CHLRE_05g242000v5 – Mg-protoporphyrin IX chelatase in Chlamydomonas reinhardtii

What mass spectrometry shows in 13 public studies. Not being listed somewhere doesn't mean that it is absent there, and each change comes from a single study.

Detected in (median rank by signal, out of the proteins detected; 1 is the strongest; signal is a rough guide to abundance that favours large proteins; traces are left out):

- cultured cells: #600 of 2600 (11 studies, middle half 440 to 860)

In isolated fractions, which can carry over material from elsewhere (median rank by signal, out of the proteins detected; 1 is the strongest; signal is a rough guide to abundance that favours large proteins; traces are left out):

- cultured cells, thylakoids: #340 of 2200 (1 study)

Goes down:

- Chlamydomonas reinhardtii CC-4349 cells grown photoautotrophically; very low CO2 (24 h) vs high CO2, in wild type: 3.7x (n=6)
- Chlamydomonas reinhardtii CC-4349 cells grown photoautotrophically; very low CO2 (24 h) vs high CO2, in CP12 deletion mutant: 2.2x (n=6)

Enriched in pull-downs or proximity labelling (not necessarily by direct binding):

- anti-HA pull-downs of plastid ribosomes (uL5c-HA) from Chlamydomonas reinhardtii CC-1690 cells vs anti-HA pull-downs from Chlamydomonas reinhardtii CC-1690 cells without HA-tagged protein; uL5c-HA pull-down vs untagged control, both at 25 °C: 25x (n=3)
- anti-HA pull-downs of plastid ribosomes (uL5c-HA) from Chlamydomonas reinhardtii CC-1690 cells vs anti-HA pull-downs from Chlamydomonas reinhardtii CC-1690 cells without HA-tagged protein; uL5c-HA pull-down vs untagged control, both after 15 min at 40 °C: 5.4x (n=3)
- anti-HA pull-downs of plastid ribosomes (uL5c-HA) from Chlamydomonas reinhardtii CC-1690 cells vs anti-HA pull-downs from Chlamydomonas reinhardtii CC-1690 cells without HA-tagged protein; uL5c-HA pull-down vs untagged control, both after 180 min at 40 °C: 71x (n=3)